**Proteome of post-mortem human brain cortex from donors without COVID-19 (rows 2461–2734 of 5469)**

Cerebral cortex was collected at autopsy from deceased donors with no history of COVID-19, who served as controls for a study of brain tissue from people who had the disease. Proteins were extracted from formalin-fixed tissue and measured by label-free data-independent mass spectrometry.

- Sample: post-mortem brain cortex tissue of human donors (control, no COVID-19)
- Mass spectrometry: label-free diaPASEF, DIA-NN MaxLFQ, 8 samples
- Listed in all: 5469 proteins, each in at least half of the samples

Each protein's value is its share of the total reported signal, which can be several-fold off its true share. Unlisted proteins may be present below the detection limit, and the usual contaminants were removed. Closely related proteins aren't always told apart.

SMS: 47 ppm; ERLIN2: 47 ppm; TMX1: 47 ppm; NTRK3: 47 ppm; UCHL5: 47 ppm; NISCH: 47 ppm; TMLHE: 47 ppm; THAP4: 47 ppm; PFAS: 47 ppm; EHD2: 47 ppm; HRAS: 46 ppm; TARS3: 46 ppm; MARK3: 46 ppm; CA14: 46 ppm; ACSL1: 46 ppm; LRRC59: 46 ppm; CERS4: 46 ppm; ARHGAP26: 46 ppm; RABEP1: 46 ppm; KCNA1: 46 ppm; TJP1: 46 ppm; HTATIP2: 46 ppm; UBE2D1: 46 ppm; YJEFN3: 46 ppm; SIRT5: 46 ppm; UQCC1: 46 ppm.
SIGMAR1: 46 ppm; LUC7L2: 46 ppm, found in 7 of 8; NUDT14: 46 ppm; PARP1: 46 ppm; DDX39B: 46 ppm; BMPR2: 46 ppm; ARCN1: 46 ppm; FAM210A: 46 ppm; TIMM21: 46 ppm; FARP1: 46 ppm; NCK2: 46 ppm; KCNC1: 46 ppm, found in 7 of 8; EML2: 46 ppm; KGD4: 46 ppm; CELF1: 46 ppm; FUS: 46 ppm; LIN7B: 45 ppm; ABLIM1: 45 ppm; EFTUD2: 45 ppm; EDIL3: 45 ppm; L3HYPDH: 45 ppm, found in 6 of 8; PTPN23: 45 ppm; MRPS27: 45 ppm; ENSA: 45 ppm; CLIP3: 45 ppm; GSPT1: 45 ppm.
CAVIN1: 45 ppm; COQ8A: 45 ppm; UMPS: 45 ppm; SPOCK1: 45 ppm; SELENOM: 45 ppm; NACA: 45 ppm; AGFG2: 45 ppm; OSBPL8: 45 ppm; AGPAT3: 45 ppm; EWSR1: 45 ppm; CYP46A1: 45 ppm, found in 7 of 8; METTL26: 45 ppm; PPIH: 45 ppm; PRPF8: 45 ppm; MAST3: 45 ppm; FYN: 45 ppm; TERF2IP: 45 ppm; HEXA: 45 ppm; EIF4G1: 45 ppm; ARL15: 45 ppm; BMERB1: 45 ppm, found in 7 of 8; PRUNE2: 45 ppm; CAMKK2: 45 ppm; B2M: 45 ppm; FERMT2: 45 ppm; TMEM109: 45 ppm.
PLPP3: 45 ppm; ASL: 45 ppm; ZNRD2: 44 ppm; HNRNPH2: 44 ppm; C9orf72: 44 ppm, found in 7 of 8; DOCK3: 44 ppm; APBB1: 44 ppm; CPNE7: 44 ppm, found in 6 of 8; CASKIN1: 44 ppm; TENM4: 44 ppm; SPG7: 44 ppm; GRM5: 44 ppm, found in 7 of 8; NDUFB11: 44 ppm; VPS4B: 44 ppm; SART3: 44 ppm; TOP1: 44 ppm; GRIN2B: 44 ppm, found in 7 of 8; RBM14: 44 ppm, found in 7 of 8; HNRNPAB: 44 ppm; PLXNB2: 44 ppm; SNX30: 44 ppm; CHI3L1: 44 ppm, found in 7 of 8; PURB: 44 ppm; UBE3A: 44 ppm; WIPF2: 44 ppm; TRPV2: 44 ppm.
AHNAK2: 44 ppm; HNRNPA0: 44 ppm; GDE1: 44 ppm; MRPS6: 44 ppm; CCDC124: 44 ppm; IFIT3: 44 ppm, found in 5 of 8; NTNG1: 44 ppm; CAMKK1: 44 ppm; DDHD1: 44 ppm, found in 7 of 8; UBA5: 44 ppm; CARMIL2: 44 ppm; CROCC: 44 ppm, found in 7 of 8; PDLIM5: 44 ppm; FUBP3: 44 ppm, found in 7 of 8; GPSM1: 44 ppm; FUT8: 44 ppm, found in 7 of 8; COL6A1: 44 ppm; RBFOX3: 44 ppm, found in 7 of 8; GMPPA: 44 ppm; SHISA7: 44 ppm, found in 6 of 8; UNC13A: 43 ppm; MAPK10: 43 ppm; GALE: 43 ppm; DARS2: 43 ppm; PVALB: 43 ppm; NRP2: 43 ppm.
USP15: 43 ppm; MVD: 43 ppm; TAPT1: 43 ppm, found in 7 of 8; PPP2R5E: 43 ppm; ASPH: 43 ppm; ITM2B: 43 ppm; EIF2AK2: 43 ppm; LRRTM1: 43 ppm; ACSBG1: 43 ppm; MTM1: 43 ppm; YARS2: 43 ppm; CHMP4B: 43 ppm; ATP6AP2: 43 ppm; TIMM8A: 43 ppm; VPS36: 43 ppm; STAM: 43 ppm; NCSTN: 43 ppm; HECTD4: 43 ppm; SIPA1L1: 43 ppm, found in 7 of 8; SURF4: 43 ppm; EVL: 43 ppm; TP53I3: 43 ppm; APEX1: 43 ppm; LARP1: 43 ppm; CSNK1G3: 43 ppm, found in 7 of 8; ERI3: 43 ppm.
PTPN9: 43 ppm, found in 7 of 8; IGHG4: 42 ppm; PTGFRN: 42 ppm; LDHD: 42 ppm; RNASE1: 42 ppm; SEC62: 42 ppm; KHDRBS1: 42 ppm; PLSCR3: 42 ppm; API5: 42 ppm; ITGAM: 42 ppm; CAMSAP2: 42 ppm; IGSF1: 42 ppm; RAB31: 42 ppm; RALY: 42 ppm; SNTB2: 42 ppm; NOL3: 42 ppm; TMEM177: 42 ppm; MACROH2A2: 42 ppm; CNOT1: 42 ppm; NDUFAF7: 42 ppm, found in 7 of 8; ZZEF1: 42 ppm; DHX30: 42 ppm; CHID1: 42 ppm; EHD4: 42 ppm; BBOX1: 42 ppm; TPD52: 42 ppm.
NAE1: 42 ppm; ARHGAP44: 42 ppm; LYPLAL1: 42 ppm; ZNF620: 42 ppm, found in 5 of 8; TM7SF2: 42 ppm; DUSP23: 42 ppm; MIX23: 42 ppm; AIDA: 42 ppm; FKBP8: 42 ppm; FRRS1L: 42 ppm; GPRIN1: 42 ppm, found in 7 of 8; TGFBI: 42 ppm; PPP1R1B: 42 ppm; COPB1: 42 ppm; IFIT5: 42 ppm; ITGB2: 42 ppm; STRN: 42 ppm; LARS2: 42 ppm; RTCA: 42 ppm; RABGAP1L: 41 ppm; LDHAL6B: 41 ppm; PSMD10: 41 ppm; CERS2: 41 ppm, found in 6 of 8; PDS5B: 41 ppm, found in 7 of 8; NFU1: 41 ppm; VIPAS39: 41 ppm.
SCIN: 41 ppm; DDHD2: 41 ppm; LGI4: 41 ppm; DNAJC7: 41 ppm, found in 7 of 8; CLPP: 41 ppm, found in 7 of 8; ARFIP2: 41 ppm; TMEM167A: 41 ppm; GSK3A: 41 ppm; MARS1: 41 ppm; DTYMK: 41 ppm; SCN1B: 41 ppm; SORL1: 41 ppm; XPOT: 41 ppm; ARFGAP2: 41 ppm, found in 7 of 8; CLCN6: 41 ppm; CARM1: 41 ppm; SCRN2: 41 ppm; DOCK9: 41 ppm; NUDCD3: 41 ppm; SCG3: 41 ppm; CPVL: 41 ppm, found in 7 of 8; PIK3R1: 41 ppm; ATL3: 41 ppm; FAM3C: 41 ppm; RUSF1: 41 ppm; LRRC8A: 41 ppm.
GRN: 41 ppm; PPP1R14A: 41 ppm; AKAP7: 41 ppm; UBA3: 41 ppm; SHTN1: 41 ppm; FBLL1: 41 ppm; TUT4: 41 ppm, found in 4 of 8; ASCC3: 41 ppm; UBE4A: 41 ppm; VTI1B: 41 ppm; SCAMP1: 41 ppm; PDE12: 41 ppm; MROH1: 41 ppm; DIP2B: 41 ppm; MARK2: 41 ppm; WDR45B: 40 ppm; PDP1: 40 ppm; SHANK2: 40 ppm; TSPAN15: 40 ppm, found in 7 of 8; HECW2: 40 ppm; GPC5: 40 ppm, found in 7 of 8; GABRB2: 40 ppm, found in 7 of 8; RAP2C: 40 ppm, found in 7 of 8; SPR: 40 ppm; ASMTL: 40 ppm; EEA1: 40 ppm.
PPFIA2: 40 ppm; SPATA20: 40 ppm; SMPD1: 40 ppm; GET4: 40 ppm; PFDN4: 40 ppm; ARMCX3: 40 ppm; COL6A2: 40 ppm; TANGO2: 40 ppm; TMOD1: 40 ppm; RANBP6: 40 ppm; PAK2: 40 ppm; FSD1L: 40 ppm; GBP1: 40 ppm, found in 7 of 8; SMYD5: 40 ppm.